**Rattus norvegicus Sfxn3 (Sideroflexin-3)**

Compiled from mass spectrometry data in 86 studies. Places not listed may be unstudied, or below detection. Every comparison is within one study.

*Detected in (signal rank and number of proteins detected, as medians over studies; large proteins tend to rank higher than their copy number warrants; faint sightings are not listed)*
* medial prefrontal cortex | rank 310 of 4500 (1 study)
* nucleus accumbens | rank 380 of 5900 (2 studies, 320 to 430)
* biotube graft | rank 220 of 1600 (1 study)
* cerebellum molecular layer | rank 500 of 5100 (1 study)
* hippocampus | rank 450 of 4000 (11 studies, middle half 410 to 540)
* medial amygdala | rank 490 of 4500 (1 study)
* cerebral cortex | rank 460 of 3900 (1 study)
* trigeminal ganglion | rank 520 of 4800 (1 study)
* neocortex | rank 430 of 3300 (1 study)
* bone marrow mesenchymal stromal cells | rank 660 of 7300 (1 study)
* cerebellar white matter | rank 560 of 4900 (1 study)
* spinal dorsal horn | rank 340 of 1700 (1 study)
* cortical neurons | rank 490 of 3300 (2 studies, 370 to 600)
* brain | rank 500 of 3200 (9 studies, middle half 360 to 600)
* prostate | rank 550 of 3900 (1 study)
* spinal cord | rank 740 of 5500 (4 studies, 420 to 2200)
* submandibular gland | rank 680 of 4700 (1 study)
* C6 cells | rank 340 of 1100 (2 studies, 310 to 370)
* cultured neuronal cells | rank 860 of 6300 (1 study)
* frontal cortex | rank 960 of 5800 (2 studies, 630 to 1300)
* NR8383 macrophages | rank 470 of 1300 (1 study)
* cardiomyocyte-neuron co-culture | rank 680 of 2500 (1 study)
* NR8383 cells | rank 880 of 3700 (2 studies, 450 to 1300)
* cochlea | rank 680 of 2000 (1 study)
* astrocytes | rank 720 of 2200 (2 studies, 300 to 1100)
* glomerulus | rank 1200 of 6200 (1 study)
* lung | rank 1100 of 5100 (3 studies, 880 to 1600)
* INS-1E cells | rank 1700 of 10000 (1 study)
* Sertoli cells | rank 1100 of 4400 (1 study)
* heart ventricle | rank 840 of 2100 (1 study)
* ovary | rank 980 of 2400 (1 study)
* colon | rank 860 of 1800 (1 study)
* testis | rank 1200 of 3000 (4 studies, 850 to 1500)
* kidney tubules | rank 1700 of 5900 (1 study)
* INS-1 832/13 cells | rank 1200 of 3200 (1 study)
* cardiac fibroblasts | rank 1300 of 2800 (1 study)
* atrial cardiomyocytes | rank 1600 of 4400 (1 study)
* heart | rank 2000 of 6400 (3 studies, 1800 to 2100)
* INS-1 cells | rank 1800 of 5000 (1 study)
* liver | rank 1700 of 3900 (4 studies, 1200 to 2200)
* lateral septum | rank 1700 of 3800 (1 study)
* kidney | rank 1800 of 4000 (6 studies, 1400 to 2000)
* neurointermediate lobe of pituitary | rank 2400 of 7400 (2 studies, 2300 to 2500)
* skeletal muscle | rank 1900 of 3400 (1 study)
* spleen | rank 1800 of 2600 (1 study)
* right atrium | rank 2800 of 5700 (1 study)
* left atrium | rank 2800 of 5600 (1 study)
* cardiomyocytes | rank 2500 of 4000 (3 studies, 1800 to 2600)
* heart left ventricle | rank 2300 of 3400 (1 study)
* left ventricle | rank 3100 of 5400 (1 study)
* spermatocytes | rank 2900 of 4300 (1 study)
* right ventricle | rank 3300 of 5300 (1 study)

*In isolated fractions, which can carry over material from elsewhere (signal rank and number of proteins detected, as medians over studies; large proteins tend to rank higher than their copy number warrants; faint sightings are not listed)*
* hippocampus, synaptosomes | rank 180 of 2100 (1 study)
* prefrontal cortex, synaptosomes | rank 160 of 1800 (1 study)
* cultured neurons, membranes | rank 310 of 2300 (1 study)
* hippocampus, synaptoneurosomes | rank 400 of 3800 (1 study)
* striatum, membranes | rank 330 of 2400 (1 study)
* INS-1E cells, membranes | rank 750 of 9300 (1 study)
* L6 myoblasts, membranes | rank 690 of 6200 (1 study)
* INS-1E cells, nucleus | rank 940 of 9300 (1 study)
* frontal cortex, synaptosomes | rank 870 of 6700 (1 study)
* right ventricle, mitochondria | rank 740 of 2500 (1 study)

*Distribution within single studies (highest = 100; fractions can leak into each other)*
* brain 100, testis 25, lung 25, skeletal muscle 11, down to heart 8
* microvascular fragment spheroids 100, angiotumoroids 85, tumor cell spheroids 36
* fractions of INS-1E cells: membranes 100, nucleus 81, whole 38

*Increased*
* angiotumoroid (tumor cells plus microvascular fragments) vs tumor cell spheroid — angiotumoroids of primary rat breast tumor cells co-cultured with adipose-derived microvascular fragments in low-attachment culture vs spheroids of primary rat breast tumor cells grown in low-attachment culture — 2.2× (n=4)
* nanoceria vs untreated — rat H9c2 myoblast cells — 1.6× (n=3)
* Tbx18 transduction vs GFP transduction — neonatal rat ventricular myocytes in culture — 1.4× (n=5)

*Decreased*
* bile acid diet (1% w/w, 10 days) vs control diet — colonic epithelial cells isolated from male Wistar Munich rats — 2.3× (n=5)

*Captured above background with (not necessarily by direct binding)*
* AKAP2 immunoprecipitation vs control IgG — anti-AKAP2 immunoprecipitations from primary rat cardiac fibroblasts — 4.1× (n=3)
* catalytically inactive Tent5a M1 pull-down vs uninduced control pull-down — anti-HA pull-downs from rat INS-1E cells — quantified only in Tent5a M1 (n=4)
* PDE2A2-mCherry pull-down vs mCherry alone — RFP-Trap pull-downs from neonatal rat ventricular myocytes — 3.5× (n=3)

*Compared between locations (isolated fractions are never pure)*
* brain vs liver — Rattus norvegicus — 2.9× higher (n=3)
* cardiac fibroblasts vs cardiomyocytes — Rattus norvegicus — 1.8× higher (n=3)
* membrane fraction vs total lysate — Rattus norvegicus INS-1E cells — 2.1× higher (n=3)
* nucleus vs total lysate — Rattus norvegicus INS-1E cells — 2.1× higher (n=3)
* kidney vs lung — Rattus norvegicus — 2× lower (n=8, technical repeats)
* testis vs liver — Rattus norvegicus — 1.8× higher (n=3)